## Cricetulus griseus I79_013513 (Partner of Y14 and mago)

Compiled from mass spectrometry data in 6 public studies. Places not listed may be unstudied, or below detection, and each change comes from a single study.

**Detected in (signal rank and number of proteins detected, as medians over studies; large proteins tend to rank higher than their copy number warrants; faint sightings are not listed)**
- CHO cells: rank 430 of 1100 (1 study)
- CHO-K1GS cells: rank 1400 of 4700 (1 study)
- CHO-K1 cells: rank 1600 of 3000 (5 studies, 300 to 1700)

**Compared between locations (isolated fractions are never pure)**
- small extracellular vesicles vs soluble host cell protein, late death phase, in Cricetulus griseus CHO-K1 cells: quantified only in HCP late death (n=2)